Macaca mulatta Inter-alpha-trypsin inhibitor heavy chain 4 (EGK_11564)

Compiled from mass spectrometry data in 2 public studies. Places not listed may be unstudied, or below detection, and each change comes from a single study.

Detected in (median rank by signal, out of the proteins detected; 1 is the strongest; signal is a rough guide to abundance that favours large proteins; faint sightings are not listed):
- ovary — no. 540 of 4400 (1 study)
- femoral vein — no. 640 of 3300 (1 study)
- aortic arch — no. 880 of 4800 (1 study)
- uterus — no. 1300 of 4800 (1 study)
- lung — no. 1800 of 6200 (1 study)
- carotid artery — no. 1500 of 4500 (1 study)
- liver — no. 1600 of 4900 (1 study)
- stomach — no. 1900 of 6600 (1 study)
- facial skin — no. 1400 of 3400 (1 study)
- fallopian tube — no. 2200 of 6400 (1 study)
- adrenal gland — no. 2300 of 7100 (1 study)
- ileocecum — no. 2100 of 5300 (1 study)
- skin of back — no. 2200 of 5300 (1 study)
- kidney — no. 2400 of 5900 (1 study)
- pancreas — no. 2300 of 5300 (1 study)
- spleen — no. 2700 of 6400 (1 study)
- duodenum — no. 2600 of 5900 (1 study)
- pituitary gland — no. 2900 of 7200 (1 study)
- frontal pole — no. 2800 of 6000 (1 study)
- thymus — no. 3600 of 6800 (1 study)

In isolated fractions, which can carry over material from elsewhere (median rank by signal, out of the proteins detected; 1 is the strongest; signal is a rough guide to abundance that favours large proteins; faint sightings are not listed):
- blood plasma, depleted of abundant proteins — no. 23 of 300 (1 study)

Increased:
- elderly (23-27 years) vs juvenile (3 years) [lung of female rhesus macaques]: 2.8× (n=4)
- elderly (23-27 years) vs juvenile (3 years) [ovary of female rhesus macaques]: 2.5× (n=4)